# Small ribosomal subunit protein uS8 (rps8) in Methanococcus maripaludis

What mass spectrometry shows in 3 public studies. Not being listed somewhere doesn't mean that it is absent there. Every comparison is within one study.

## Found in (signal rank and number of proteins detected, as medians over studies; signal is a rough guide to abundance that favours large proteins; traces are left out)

cultured cells (Methanococcus maripaludis with Desulfovibrio vulgaris) | no. 160 of 3000 (1 study)
cultured cells | no. 170 of 730 (3 studies, 40 to 220)

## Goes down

syntrophic coculture of Methanococcus maripaludis and Desulfovibrio vulgaris | HR2 coculture sample 1000 vs ancestral coculture | 1.7-fold (n=5)